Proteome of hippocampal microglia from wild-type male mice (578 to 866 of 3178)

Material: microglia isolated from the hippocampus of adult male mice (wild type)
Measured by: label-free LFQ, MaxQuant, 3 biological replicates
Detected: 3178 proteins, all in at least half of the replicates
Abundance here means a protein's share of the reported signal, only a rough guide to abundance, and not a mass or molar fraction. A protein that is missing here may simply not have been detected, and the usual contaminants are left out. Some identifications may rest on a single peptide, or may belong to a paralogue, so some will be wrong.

| rank | gene | name | share (%) |
| --- | --- | --- | --- |
| 578 | Gmfb | Glia maturation factor beta | 0.035 |
| 579 | G6pdx | Glucose-6-phosphate 1-dehydrogenase X | 0.035 |
| 580 | Psmb8 | Proteasome subunit beta type-8 | 0.035 |
| 581 | Gtf2i | General transcription factor II-I | 0.035 |
| 582 | Rcc1 | Regulator of chromosome condensation | 0.034 |
| 583 | Psmc3 | 26S proteasome regulatory subunit 6A | 0.034 |
| 584 | Isoc2a | Isochorismatase domain-containing protein 2A | 0.034 |
| 585 | Atp1a2 | Sodium/potassium-transporting ATPase subunit alpha-2 | 0.034 |
| 586 | Skp1 | S-phase kinase-associated protein 1 | 0.034 |
| 587 | Atp6v1e1 | V-type proton ATPase subunit E 1 | 0.033 |
| 588 | Acot2 | Acyl-coenzyme A thioesterase 2, mitochondrial | 0.033 |
| 589 | Hcfc1 | Host cell factor 1 | 0.033 |
| 590 | Psmd1 | 26S proteasome non-ATPase regulatory subunit 1 | 0.033 |
| 591 | Lrrc59 | Leucine-rich repeat-containing protein 59 | 0.033 |
| 592 | Ola1 | Obg-like ATPase 1 | 0.033 |
| 593 | Itgb1 | Integrin beta-1 | 0.033 |
| 594 | Cpsf6 | Cleavage and polyadenylation specificity factor subunit 6 | 0.033 |
| 595 | Sparc | SPARC | 0.033 |
| 596 | Esyt1 | Extended synaptotagmin-1 | 0.033 |
| 597 | Calu | Calumenin | 0.032 |
| 598 | Rnpep | Aminopeptidase B | 0.032 |
| 599 | Psmd11 | 26S proteasome non-ATPase regulatory subunit 11 | 0.032 |
| 600 | Mmut | Methylmalonyl-CoA mutase, mitochondrial | 0.032 |
| 601 | Asph | Aspartyl/asparaginyl beta-hydroxylase | 0.032 |
| 602 | Hmgb2 | High mobility group protein B2 | 0.032 |
| 603 | Napa | Alpha-soluble NSF attachment protein | 0.032 |
| 604 | Sf3a3 | Splicing factor 3A subunit 3 | 0.032 |
| 605 | Abi3 | ABI gene family member 3 | 0.032 |
| 606 | Sf1 | Splicing factor 1 | 0.032 |
| 607 | Rps2 | Small ribosomal subunit protein uS5 | 0.032 |
| 608 | Atp6v1c1 | V-type proton ATPase subunit C 1 | 0.032 |
| 609 | Sec13 | Protein SEC13 homolog | 0.032 |
| 610 | Lamb1 | Laminin subunit beta-1 | 0.032 |
| 611 | Itgb2 | Integrin beta-2 | 0.032 |
| 612 | Actl6a | Actin-like protein 6A | 0.032 |
| 613 | Cyb5r3 | NADH-cytochrome b5 reductase 3 | 0.032 |
| 614 | Sf3b1 | Splicing factor 3B subunit 1 | 0.032 |
| 615 | Pfkl | ATP-dependent 6-phosphofructokinase, liver type | 0.032 |
| 616 | Oat | Ornithine aminotransferase, mitochondrial | 0.031 |
| 617 | Anxa11 | Annexin A11 | 0.031 |
| 618 | Tmed10 | Transmembrane emp24 domain-containing protein 10 | 0.031 |
| 619 | Dpy30 | Protein dpy-30 homolog | 0.031 |
| 620 | Hdlbp | Vigilin | 0.031 |
| 621 | Camk2d | calcium/calmodulin-dependent protein kinase | 0.031 |
| 622 | Glb1 | Beta-galactosidase | 0.031 |
| 623 | Puf60 | Poly(U)-binding-splicing factor PUF60 | 0.031 |
| 624 | Ctsc | Dipeptidyl peptidase 1 | 0.031 |
| 625 | Acadsb | Short/branched chain specific acyl-CoA dehydrogenase, mitochondrial | 0.031 |
| 626 | Pfas | Phosphoribosylformylglycinamidine synthase | 0.031 |
| 627 | U2af2 | Splicing factor U2AF 65 kDa subunit | 0.031 |
| 628 | Etf1 | Eukaryotic peptide chain release factor subunit 1 | 0.031 |
| 629 | Dbnl | Drebrin-like protein | 0.031 |
| 630 | Nsf | Vesicle-fusing ATPase | 0.031 |
| 631 | Lta4h | Leukotriene A-4 hydrolase | 0.031 |
| 632 | Dynll1 | Dynein light chain 1, cytoplasmic | 0.03 |
| 633 | Dpp3 | Dipeptidyl peptidase 3 | 0.03 |
| 634 | Suclg1 | Succinate--CoA ligase [ADP/GDP-forming] subunit alpha, mitochondrial | 0.03 |
| 635 | Rbm39 | RNA-binding protein 39 | 0.03 |
| 636 | Pgm2 | Phosphopentomutase | 0.03 |
| 637 | Plxnb2 | Plexin-B2 | 0.03 |
| 638 | Uqcrfs1 | Cytochrome b-c1 complex subunit Rieske, mitochondrial | 0.03 |
| 639 | Nherf1 | Na(+)/H(+) exchange regulatory cofactor NHE-RF1 | 0.03 |
| 640 | S100a8 | Protein S100-A8 | 0.03 |
| 641 | Wars1 | Tryptophan--tRNA ligase, cytoplasmic | 0.03 |
| 642 | Copb1 | Coatomer subunit beta | 0.03 |
| 643 | Ncf1 | Neutrophil cytosol factor 1 | 0.03 |
| 644 | Akr1a1 | Aldo-keto reductase family 1 member A1 | 0.03 |
| 645 | Tcp1 | T-complex protein 1 subunit alpha | 0.03 |
| 646 | Ube2l3 | Ubiquitin-conjugating enzyme E2 L3 | 0.03 |
| 647 | Acss1 | Acetyl-coenzyme A synthetase 2-like, mitochondrial | 0.03 |
| 648 | Cct5 | T-complex protein 1 subunit epsilon | 0.03 |
| 649 | Rps3a | Small ribosomal subunit protein eS1 | 0.03 |
| 650 | Ilf2 | Interleukin enhancer-binding factor 2 | 0.03 |
| 651 | Ctsl | Procathepsin L | 0.03 |
| 652 | Dazap1 | DAZ-associated protein 1 | 0.029 |
| 653 | Basp1 | Brain acid soluble protein 1 | 0.029 |
| 654 | Mlec | Malectin | 0.029 |
| 655 | Ctbs | Di-N-acetylchitobiase | 0.029 |
| 656 | Ranbp2 | E3 SUMO-protein ligase RanBP2 | 0.029 |
| 657 | Prkar1a | cAMP-dependent protein kinase type I-alpha regulatory subunit | 0.029 |
| 658 | Mecp2 | Methyl-CpG-binding protein 2 | 0.029 |
| 659 | Yars1 | Tyrosine--tRNA ligase, cytoplasmic | 0.029 |
| 660 | Bdh1 | D-beta-hydroxybutyrate dehydrogenase, mitochondrial | 0.029 |
| 661 | Rbm8a | RNA-binding protein 8A | 0.029 |
| 662 | Tsn | Translin | 0.029 |
| 663 | Snrpb/Snrpn | Small nuclear ribonucleoprotein-associated protein B | 0.029 |
| 664 | Rpl7a | Large ribosomal subunit protein eL8 | 0.029 |
| 665 | Dctn2 | Dynactin subunit 2 | 0.029 |
| 666 | Tcea1 | Transcription elongation factor A protein 1 | 0.029 |
| 667 | Snu13 | NHP2-like protein 1 | 0.029 |
| 668 | U2af1 | Splicing factor U2AF 35 kDa subunit | 0.028 |
| 669 | Caprin1 | Caprin-1 | 0.028 |
| 670 | Blmh | Bleomycin hydrolase | 0.028 |
| 671 | Ptgr2 | Prostaglandin reductase 2 | 0.028 |
| 672 | Vav1 | Proto-oncogene vav | 0.028 |
| 673 | Nomo1 | BOS complex subunit NOMO1 | 0.028 |
| 674 | Pgrmc1 | Membrane-associated progesterone receptor component 1 | 0.028 |
| 675 | Ndufs3 | NADH dehydrogenase [ubiquinone] iron-sulfur protein 3, mitochondrial | 0.028 |
| 676 | Ubtf | Nucleolar transcription factor 1 | 0.028 |
| 677 | Naxd | ATP-dependent (S)-NAD(P)H-hydrate dehydratase | 0.028 |
| 678 | Lrpap1 | Alpha-2-macroglobulin receptor-associated protein | 0.028 |
| 679 | Myh10 | Myosin-10 | 0.028 |
| 680 | Vps26a | Vacuolar protein sorting-associated protein 26A | 0.028 |
| 681 | Cmas | N-acylneuraminate cytidylyltransferase | 0.028 |
| 682 | Mtap | S-methyl-5'-thioadenosine phosphorylase | 0.028 |
| 683 | Cd180 | CD180 antigen | 0.028 |
| 684 | Hmox2 | Heme oxygenase 2 | 0.028 |
| 685 | Cd9 | CD9 antigen | 0.028 |
| 686 | Eif3a | Eukaryotic translation initiation factor 3 subunit A | 0.028 |
| 687 | Ipo5 | Importin-5 | 0.028 |
| 688 | Letm1 | Mitochondrial proton/calcium exchanger protein | 0.028 |
| 689 | Rnaset2b/Rnaset2a | Ribonuclease T2-B | 0.028 |
| 690 | Camk1 | Calcium/calmodulin-dependent protein kinase type 1 | 0.028 |
| 691 | Atox1 | Copper transport protein ATOX1 | 0.028 |
| 692 | Rbbp9 | Serine hydrolase RBBP9 | 0.027 |
| 693 | Txnl1 | Thioredoxin-like protein 1 | 0.027 |
| 694 | Rpl12 | Large ribosomal subunit protein uL11 | 0.027 |
| 695 | Stx12 | Syntaxin-12 | 0.027 |
| 696 | Ndufv2 | NADH dehydrogenase [ubiquinone] flavoprotein 2, mitochondrial | 0.027 |
| 697 | Ap1g1 | AP-1 complex subunit gamma-1 | 0.027 |
| 698 | Psmd13 | 26S proteasome non-ATPase regulatory subunit 13 | 0.027 |
| 699 | Supt5h | Transcription elongation factor SPT5 | 0.027 |
| 700 | Psmd12 | 26S proteasome non-ATPase regulatory subunit 12 | 0.027 |
| 701 | Lypla1 | Acyl-protein thioesterase 1 | 0.027 |
| 702 | Serpinh1 | Serpin H1 | 0.027 |
| 703 | Tpm4 | Tropomyosin alpha-4 chain | 0.027 |
| 704 | Dnm1l | Dynamin-1-like protein | 0.027 |
| 705 | Csnk2a1 | Casein kinase II subunit alpha | 0.027 |
| 706 | Gstm5 | Glutathione S-transferase Mu 5 | 0.027 |
| 707 | Srsf9 | Serine/arginine-rich splicing factor 9 | 0.027 |
| 708 | Nudt21 | Cleavage and polyadenylation specificity factor subunit 5 | 0.027 |
| 709 | Eif4h | Eukaryotic translation initiation factor 4H | 0.027 |
| 710 | Itgav | Integrin alpha-V | 0.027 |
| 711 | Srgap2 | SLIT-ROBO Rho GTPase-activating protein 2 | 0.027 |
| 712 | Ppa2 | Inorganic pyrophosphatase 2, mitochondrial | 0.027 |
| 713 | Lsm2 | U6 snRNA-associated Sm-like protein LSm2 | 0.027 |
| 714 | Tnpo1 | Transportin-1 | 0.027 |
| 715 | Aldh1l1 | Cytosolic 10-formyltetrahydrofolate dehydrogenase | 0.026 |
| 716 | Gmpr | GMP reductase 1 | 0.026 |
| 717 | Prxl2a | Peroxiredoxin-like 2A | 0.026 |
| 718 | Fkbp4 | Peptidyl-prolyl cis-trans isomerase FKBP4 | 0.026 |
| 719 | Alyref/Alyref2 | THO complex subunit 4 | 0.026 |
| 720 | Nap1l4 | Nucleosome assembly protein 1-like 4 | 0.026 |
| 721 | Rps8 | Small ribosomal subunit protein eS8 | 0.026 |
| 722 | C1qb | Complement C1q subcomponent subunit B | 0.026 |
| 723 | Acaa1a | 3-ketoacyl-CoA thiolase A, peroxisomal | 0.026 |
| 724 | Atp2b2 | Plasma membrane calcium-transporting ATPase 2 | 0.026 |
| 725 | Cope | Coatomer subunit epsilon | 0.026 |
| 726 | Crocc | Rootletin | 0.026 |
| 727 | Pgm1 | Phosphoglucomutase-1 | 0.026 |
| 728 | Cyb5a | Cytochrome b5 | 0.026 |
| 729 | Snrpd2 | Small nuclear ribonucleoprotein Sm D2 | 0.026 |
| 730 | Gfap | Glial fibrillary acidic protein | 0.026 |
| 731 | Psmd6 | 26S proteasome non-ATPase regulatory subunit 6 | 0.026 |
| 732 | Gatm | Glycine amidinotransferase, mitochondrial | 0.026 |
| 733 | Dst | Dystonin | 0.026 |
| 734 | Arrb1 | Beta-arrestin-1 | 0.026 |
| 735 | Pygm | Glycogen phosphorylase, muscle form | 0.026 |
| 736 | Ugp2 | UTP--glucose-1-phosphate uridylyltransferase | 0.026 |
| 737 | Dars1 | Aspartate--tRNA ligase, cytoplasmic | 0.026 |
| 738 | Psmd7 | 26S proteasome non-ATPase regulatory subunit 7 | 0.026 |
| 739 | Timm8a1 | Mitochondrial import inner membrane translocase subunit Tim8 A | 0.026 |
| 740 | Gpx1 | Glutathione peroxidase 1 | 0.026 |
| 741 | Tcerg1 | Transcription elongation regulator 1 | 0.026 |
| 742 | Rpl22 | Large ribosomal subunit protein eL22 | 0.025 |
| 743 | Plcd1 | 1-phosphatidylinositol 4,5-bisphosphate phosphodiesterase delta-1 | 0.025 |
| 744 | Blvra | Biliverdin reductase A | 0.025 |
| 745 | Ube2n | Ubiquitin-conjugating enzyme E2 N | 0.025 |
| 746 | Coro1b | Coronin-1B | 0.025 |
| 747 | Gmps | GMP synthase [glutamine-hydrolyzing] | 0.025 |
| 748 | Pycard | Apoptosis-associated speck-like protein containing a CARD | 0.025 |
| 749 | Ap1m1 | AP-1 complex subunit mu-1 | 0.025 |
| 750 | Psme2 | Proteasome activator complex subunit 2 | 0.025 |
| 751 | Lonp1 | Lon protease homolog, mitochondrial | 0.025 |
| 752 | Tubb2b | Tubulin beta-2B chain | 0.025 |
| 753 | Gspt1/Gspt2 | Eukaryotic peptide chain release factor GTP-binding subunit ERF3A | 0.025 |
| 754 | Ccar1 | Cell division cycle and apoptosis regulator protein 1 | 0.025 |
| 755 | Rpl14 | Large ribosomal subunit protein eL14 | 0.025 |
| 756 | Gpm6a | Neuronal membrane glycoprotein M6-a | 0.025 |
| 757 | Eif3l | Eukaryotic translation initiation factor 3 subunit L | 0.025 |
| 758 | Upf1 | Regulator of nonsense transcripts 1 | 0.025 |
| 759 | Rps12 | Small ribosomal subunit protein eS12 | 0.025 |
| 760 | Tuba1a/Tuba3a | Tubulin alpha-1A chain | 0.025 |
| 761 | Eno2 | Gamma-enolase | 0.025 |
| 762 | H2az2/H2az1 | Histone H2A.V | 0.024 |
| 763 | Dnajb11 | DnaJ homolog subfamily B member 11 | 0.024 |
| 764 | Apeh | Acylamino-acid-releasing enzyme | 0.024 |
| 765 | Ugt1a7 | UDP-glucuronosyltransferase 1A7 | 0.024 |
| 766 | Lamtor5 | Ragulator complex protein LAMTOR5 | 0.024 |
| 767 | Cstb | Cystatin-B | 0.024 |
| 768 | Ndufb10 | NADH dehydrogenase [ubiquinone] 1 beta subcomplex subunit 10 | 0.024 |
| 769 | Cpne3 | Copine-3 | 0.024 |
| 770 | Nsfl1c | NSFL1 cofactor p47 | 0.024 |
| 771 | Hibch | 3-hydroxyisobutyryl-CoA hydrolase, mitochondrial | 0.024 |
| 772 | Vapb | Vesicle-associated membrane protein-associated protein B | 0.024 |
| 773 | Arcn1 | Coatomer subunit delta | 0.024 |
| 774 | Arpc5 | Actin-related protein 2/3 complex subunit 5 | 0.024 |
| 775 | Ppp1cb | Serine/threonine-protein phosphatase PP1-beta catalytic subunit | 0.024 |
| 776 | Smchd1 | Structural maintenance of chromosomes flexible hinge domain-containing protein 1 | 0.024 |
| 777 | Atp6v1h | V-type proton ATPase subunit H | 0.024 |
| 778 | Pafah1b2 | Platelet-activating factor acetylhydrolase IB subunit alpha2 | 0.024 |
| 779 | Eif3e | Eukaryotic translation initiation factor 3 subunit E | 0.024 |
| 780 | Rbm3 | RNA-binding protein 3 | 0.024 |
| 781 | Rida | 2-iminobutanoate/2-iminopropanoate deaminase | 0.024 |
| 782 | Glg1 | Golgi apparatus protein 1 | 0.024 |
| 783 | Cbx1 | Chromobox protein homolog 1 | 0.023 |
| 784 | Sumo2 | Small ubiquitin-related modifier 2 | 0.023 |
| 785 | Dek | Protein DEK | 0.023 |
| 786 | Dnajc8 | DnaJ homolog subfamily C member 8 | 0.023 |
| 787 | Golgb1 | Golgin B1 | 0.023 |
| 788 | Banf1 | Barrier-to-autointegration factor | 0.023 |
| 789 | Ptbp3 | Polypyrimidine tract-binding protein 3 | 0.023 |
| 790 | Atp5me | ATP synthase F(0) complex subunit e, mitochondrial | 0.023 |
| 791 | Rdx | Radixin | 0.023 |
| 792 | Rars1 | Arginine--tRNA ligase, cytoplasmic | 0.023 |
| 793 | Ndrg2 | Protein NDRG2 | 0.023 |
| 794 | Nap1l1 | Nucleosome assembly protein 1-like 1 | 0.023 |
| 795 | Psmc6 | 26S proteasome regulatory subunit 10B | 0.023 |
| 796 | Ilk | Scaffold protein ILK | 0.023 |
| 797 | Cpt1a | Carnitine O-palmitoyltransferase 1, liver isoform | 0.023 |
| 798 | Ilf3 | Interleukin enhancer-binding factor 3 | 0.023 |
| 799 | Eps15l1 | Epidermal growth factor receptor substrate 15-like 1 | 0.023 |
| 800 | Suclg2 | Succinate--CoA ligase [GDP-forming] subunit beta, mitochondrial | 0.023 |
| 801 | Eif3c | Eukaryotic translation initiation factor 3 subunit C | 0.022 |
| 802 | Acad9 | Complex I assembly factor ACAD9, mitochondrial | 0.022 |
| 803 | Sars1 | Serine--tRNA ligase, cytoplasmic | 0.022 |
| 804 | Ppp2r2a | Serine/threonine-protein phosphatase 2A 55 kDa regulatory subunit B alpha isoform | 0.022 |
| 805 | Nit1 | Deaminated glutathione amidase | 0.022 |
| 806 | Nampt | Nicotinamide phosphoribosyltransferase | 0.022 |
| 807 | Myg1 | MYG1 exonuclease | 0.022 |
| 808 | Opa1 | Dynamin-like GTPase OPA1, mitochondrial | 0.022 |
| 809 | Septin2 | Septin-2 | 0.022 |
| 810 | Lama1 | Laminin subunit alpha-1 | 0.022 |
| 811 | Sec23a | Protein transport protein Sec23A | 0.022 |
| 812 | Eif3i | Eukaryotic translation initiation factor 3 subunit I | 0.022 |
| 813 | Brk1 | Protein BRICK1 | 0.022 |
| 814 | Ndufs5 | NADH dehydrogenase [ubiquinone] iron-sulfur protein 5 | 0.022 |
| 815 | Prep | Prolyl endopeptidase | 0.022 |
| 816 | Cryz | Quinone oxidoreductase | 0.022 |
| 817 | Blvrb | Flavin reductase (NADPH) | 0.022 |
| 818 | Rcn2 | Reticulocalbin-2 | 0.022 |
| 819 | Pip4k2a | Phosphatidylinositol 5-phosphate 4-kinase type-2 alpha | 0.022 |
| 820 | Cmpk1 | UMP-CMP kinase | 0.022 |
| 821 | Erap1 | Endoplasmic reticulum aminopeptidase 1 | 0.022 |
| 822 | Clybl | Citramalyl-CoA lyase, mitochondrial | 0.022 |
| 823 | Snx1 | Sorting nexin-1 | 0.022 |
| 824 | Dnpep | Aspartyl aminopeptidase | 0.022 |
| 825 | Ube2v1/Ube2v2 | Ubiquitin-conjugating enzyme E2 variant 1 | 0.022 |
| 826 | Nmt1 | Glycylpeptide N-tetradecanoyltransferase 1 | 0.021 |
| 827 | Gnpda1 | Glucosamine-6-phosphate deaminase 1 | 0.021 |
| 828 | Gaa | Lysosomal alpha-glucosidase | 0.021 |
| 829 | Por | NADPH--cytochrome P450 reductase | 0.021 |
| 830 | Ddx46 | Probable ATP-dependent RNA helicase DDX46 | 0.021 |
| 831 | Nptn | Neuroplastin | 0.021 |
| 832 | Pmm2 | Phosphomannomutase 2 | 0.021 |
| 833 | Timm13 | Mitochondrial import inner membrane translocase subunit Tim13 | 0.021 |
| 834 | Me1 | NADP-dependent malic enzyme | 0.021 |
| 835 | Nans | N-acetylneuraminate-9-phosphate synthase | 0.021 |
| 836 | Cnp | 2',3'-cyclic-nucleotide 3'-phosphodiesterase | 0.021 |
| 837 | Cct6a | T-complex protein 1 subunit zeta | 0.021 |
| 838 | Psat1 | Phosphoserine aminotransferase | 0.021 |
| 839 | Pfkp | ATP-dependent 6-phosphofructokinase, platelet type | 0.021 |
| 840 | Paics | Bifunctional phosphoribosylaminoimidazole carboxylase/phosphoribosylaminoimidazole succinocarboxamide synthetase | 0.021 |
| 841 | Ptpa | Serine/threonine-protein phosphatase 2A activator | 0.021 |
| 842 | Ahnak | AHNAK nucleoprotein | 0.021 |
| 843 | Smpdl3a | Cyclic GMP-AMP phosphodiesterase SMPDL3A | 0.021 |
| 844 | Ak1 | Adenylate kinase isoenzyme 1 | 0.021 |
| 845 | Mvp | Major vault protein | 0.021 |
| 846 | Parvg | Gamma-parvin | 0.021 |
| 847 | Alb | Albumin | 0.021 |
| 848 | Galns | N-acetylgalactosamine-6-sulfatase | 0.021 |
| 849 | Fasn | Fatty acid synthase | 0.021 |
| 850 | Cnpy2 | Protein canopy homolog 2 | 0.021 |
| 851 | Pura | Transcriptional activator protein Pur-alpha | 0.021 |
| 852 | Elob | Elongin-B | 0.021 |
| 853 | Ptpn11 | Tyrosine-protein phosphatase non-receptor type 11 | 0.021 |
| 854 | Srsf10 | Serine/arginine-rich splicing factor 10 | 0.021 |
| 855 | Dhdh | Trans-1,2-dihydrobenzene-1,2-diol dehydrogenase | 0.021 |
| 856 | Pdcd6 | Programmed cell death protein 6 | 0.021 |
| 857 | Rpl10/Rpl10l | Large ribosomal subunit protein uL16 | 0.021 |
| 858 | Glyr1 | Cytokine-like nuclear factor N-PAC | 0.02 |
| 859 | Scpep1 | Retinoid-inducible serine carboxypeptidase | 0.02 |
| 860 | Rps15 | Small ribosomal subunit protein uS19 | 0.02 |
| 861 | Dnaja1 | DnaJ homolog subfamily A member 1 | 0.02 |
| 862 | Dnaja2 | DnaJ homolog subfamily A member 2 | 0.02 |
| 863 | Prkcd | Protein kinase C delta type | 0.02 |
| 864 | Sart3 | Spliceosome associated factor 3, U4/U6 recycling protein | 0.02 |
| 865 | Smarca5 | SWI/SNF-related matrix-associated actin-dependent regulator of chromatin subfamily A member 5 | 0.02 |
| 866 | Hars1 | Histidine--tRNA ligase, cytoplasmic | 0.02 |